**Peroxisomal membrane protein PEX13 (Pex13), Mus musculus**

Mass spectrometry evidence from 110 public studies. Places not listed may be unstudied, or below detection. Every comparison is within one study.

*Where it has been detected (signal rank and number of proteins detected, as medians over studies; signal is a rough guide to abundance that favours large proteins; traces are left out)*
- MIN6 cells [#260 of 8300 (1 study)]
- late 2-cell embryo [#870 of 5200 (2 studies, 800 to 940)]
- late 1-cell embryo [#890 of 5200 (2 studies, 860 to 910)]
- MII oocytes [#920 of 5200 (2 studies, 870 to 970)]
- 1-cell embryo [#1200 of 2500 (1 study)]
- 2-cell embryo [#1400 of 2200 (1 study)]
- neural stem cells [#1800 of 3400 (1 study)]
- round spermatids [#2800 of 6100 (2 studies, 2600 to 2900)]
- brown adipose tissue [#2900 of 6300 (2 studies, 2600 to 3200)]
- spermatocytes [#3200 of 7000 (1 study)]
- Neuro-2a cells [#3300 of 7200 (2 studies, 2300 to 4300)]
- embryonic stem cells [#2900 of 5700 (8 studies, middle half 2400 to 3500)]
- hepatocytes [#3300 of 7100 (2 studies, 2800 to 3800)]
- adipose tissue [#3200 of 6500 (1 study)]
- oocytes [#2500 of 3800 (2 studies, 2400 to 2500)]
- spinal cord stem cell cultures [#2900 of 4900 (1 study)]
- E0771 cells [#3200 of 6000 (1 study)]
- spermatogonia [#3600 of 7300 (1 study)]
- subcutaneous adipose tissue [#4000 of 8700 (1 study)]
- Th17 cells [#3400 of 6000 (1 study)]
- visceral adipose tissue [#4100 of 8700 (1 study)]
- liver [#3500 of 6100 (30 studies, middle half 2800 to 4000)]
- intestinal organoids [#3000 of 4600 (1 study)]
- testis [#3800 of 7200 (3 studies, 2500 to 4700)]
- lung [#4400 of 9700 (1 study)]
- kidney tubules [#3800 of 6600 (1 study)]
- colon epithelial cells [#4000 of 7300 (2 studies, 3700 to 4300)]
- lung adenocarcinoma cells [#3600 of 5500 (1 study)]
- gonadal white adipocytes [#4500 of 7600 (1 study)]
- gonadal adipose tissue [#4200 of 6400 (1 study)]
- hepatoma cells [#4900 of 8600 (1 study)]
- CD8+ T cells [#4500 of 7400 (2 studies, 4300 to 4700)]
- mast cells [#4300 of 6600 (1 study)]
- epididymal white adipose tissue [#4200 of 6200 (3 studies, 2800 to 4700)]
- cortex [#4400 of 6700 (1 study)]
- muscle stem cells [#4500 of 6900 (1 study)]
- hippocampus [#4500 of 6800 (1 study)]
- bone marrow-derived macrophages [#4300 of 6200 (3 studies, 4000 to 5500)]
- microglia [#4600 of 7000 (1 study)]
- embryo head [#4800 of 7400 (1 study)]
- kidney [#5200 of 8600 (2 studies, 4600 to 5800)]
- CD4+ T cells [#4800 of 7100 (1 study)]
- embryonic fibroblasts [#5400 of 8800 (3 studies, 3900 to 6000)]
- hippocampal neurons [#5100 of 8000 (1 study)]
- BV-2 cells [#4900 of 7100 (2 studies, 4300 to 5500)]
- posterior presomitic mesoderm [#5100 of 7400 (1 study)]
- anterior presomitic mesoderm [#5400 of 7800 (1 study)]
- spinal cord macrophages [#5700 of 8400 (1 study)]
- cortical neurons [#5800 of 8600 (1 study)]
- IMG microglial cells [#5700 of 8300 (1 study)]
- primary neurons [#6200 of 9200 (1 study)]
- brain [#6900 of 9900 (1 study)]

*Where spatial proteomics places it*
- peroxisome [E14TG2a cells]

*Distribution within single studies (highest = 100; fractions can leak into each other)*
- late 1-cell embryo 100, 4-cell embryo 98, late 2-cell embryo 91, MII oocytes 91, down to blastocyst 31
- liver 100, kidney 65, brain 34
- dorsal spinal cord 100, paw skin 58, dorsal root ganglion 40
- fractions of 4T1 cells: blebbisomes 100, 2800 g pellet 84, motile vesicles 40, large extracellular vesicles 27

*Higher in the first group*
- primary B cells from mouse lymph nodes, activated in culture; LPS + IL-4 stimulation vs naive: quantified only in LPS + IL-4 (n=3)
- CD19+ B cells sorted from lymph nodes of adult C57BL/6 mice; LPS and IL-4 (24 h) vs naive: 3.6-fold (n=3)
- B cells purified from lymph nodes of adult C57BL/6 mice; anti-CD40 + IL-4 (40 h) vs naive: 7.1-fold (n=3)
- B cells purified from lymph nodes of adult C57BL/6 mice; anti-IgM + anti-CD40 (40 h) vs naive: 4.1-fold (n=3)
- B cells purified from lymph nodes of adult C57BL/6 mice; anti-IgM + anti-CD40 + IL-4 (40 h) vs naive: 5.4-fold (n=3)
- B cells purified from lymph nodes of adult C57BL/6 mice; anti-IgM + IL-4 (40 h) vs naive: 7.4-fold (n=3)
- bone marrow-derived macrophages differentiated in vitro with M-CSF from C57BL/6J mice; LPS plus dexamethasone vs LPS alone (24 h): 1.6-fold (n=4)
- primary CD4+ T cells from mice transduced with an empty vector; CD3/CD28 activation for 24 h vs non-stimulated, empty vector: 2.1-fold (n=4)
- primary CD4+ T cells from mice transduced with an empty vector; CD3/CD28 activation for 48 h vs non-stimulated, empty vector: 2.7-fold (n=4)
- CD8+ T cells from wild-type mice; CD3/CD28 stimulation for 48 h vs not stimulated, Foxk1 knockout: 2.5-fold (n=4)
- EpCAM+ colonic epithelial cells sorted from distal colon of C57BL/6 mice; wild-type C. rodentium-attached cells (6 dpi) vs uninfected: 1.7-fold (n=3)
- EpCAM+ colonic epithelial cells sorted from distal colon of C57BL/6 mice; CRM12 C. rodentium-attached cells (6 dpi) vs uninfected: 1.6-fold (n=3)
- cultured early preimplantation embryos of mice; untreated culture for 12 h vs 0 h: 1.8-fold (n=2)
- mouse E14Tg2a embryonic stem cells; 2iL to serum/LIF for 1 day vs 2iL: quantified only in SL day 1 (n=3)
- mouse embryonic stem cell-derived gastruloids; 48 h vs 0 h: 1.7-fold (n=3)
- intestinal epithelial cells isolated from the colon of mice; wild-type Citrobacter rodentium infection vs uninfected: 1.4-fold (n=2)
- mitochondria isolated from liver of adult C3H/HeJ mice; DEN-induced tumor vs nontumor tissue of DEN-treated mice: 2.7-fold (n=9)
- liver of female Lal-/- (lysosomal acid lipase-deficient) mice; lanifibranor (30 mg/kg, 21 days) vs vehicle: 2.1-fold (n=4)
- oocytes isolated from mouse ovaries; postnatal day 15 vs day 10: 3-fold (n=6)
- oocytes isolated from mouse ovaries; postnatal day 21 vs day 15: 1.6-fold (n=6)
- sorted male germ cells from mouse testis; early pachytene vs zygotene spermatocytes: 1.9-fold (n=3)
- subcutaneous white adipose tissue of male C57BL/6J mice; cold (5 °C) vs thermoneutral (30 °C), 3 weeks: 1.5-fold (n=5)
- murine T cells; hypoxia vs normoxia, wild type: 1.6-fold (n=4)

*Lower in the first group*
- brain of C57BL/6J mice; 4 weeks vs 1 week of age: 1.6-fold (n=9)
- in vitro activated cytotoxic T lymphocytes from mouse, maintained in IL-2; Usp30 knockout vs wild type, IL-2 maintained: 30-fold (n=4)
- in vitro activated cytotoxic T lymphocytes from mouse, maintained in IL-2; Usp30 knockout vs wild type, both restimulated with anti-CD3 for 4.5 h: 9.4-fold (n=4)
- in vitro activated cytotoxic T lymphocytes from mouse, maintained in IL-2; Usp30 knockout vs wild type, both restimulated with anti-CD3 for 4.5 h plus cycloheximide: 4.5-fold (n=4)
- mouse embryonic fibroblasts and early iPSC colonies during reprogramming with Yamanaka factors; day 3 vs day 0 of reprogramming, CYLD-deficient: 1.5-fold (n=3)
- cultured early preimplantation embryos of mice; cycloheximide (12 h) vs untreated (12 h): 1.8-fold (n=2)
- mouse embryonic stem cells (E14TG2a) differentiated towards epiblast-like cells; 72 h of epiblast-like cell induction vs untreated: 1.8-fold (n=4)
- mouse E14Tg2a embryonic stem cells; CHIR99021 only (PD0325901 withdrawn) for 3 days vs 2iL: quantified only in 2iL control (n=3)
- livers of adult female mice after 24 h fasting; hepatocyte Tsc1 knockout with RagA GTP vs wild type: 1.6-fold (n=4)
- oocyte-like cells (mini-oocytes) induced in culture from mouse embryonic stem cells vs fully grown oocytes collected from ovaries of mice; 4F mini-oocytes (day 21) vs in vivo fully grown oocytes: quantified only in In vivo oocytes (n=3)
- proximal colon of mice; treated vs untreated: 1.7-fold (n=8)

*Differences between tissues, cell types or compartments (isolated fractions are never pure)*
- Mus musculus; dorsal spinal cord vs dorsal root ganglia: 2.4-fold higher (n=6)
- Mus musculus; liver vs brain: 2.9-fold higher (n=2)

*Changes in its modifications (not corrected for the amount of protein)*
- S356 phosphorylation (Q9D0K1): Erk1-knockout, Erk2-null mouse embryonic stem cells expressing analogue-sensitive Erk2 Q103A and inducible cRAF-ErT2; 4OHT induction of cRAF-ErT2 (2 h) vs non-induced, both with DMSO: 1.4-fold lower (n=3)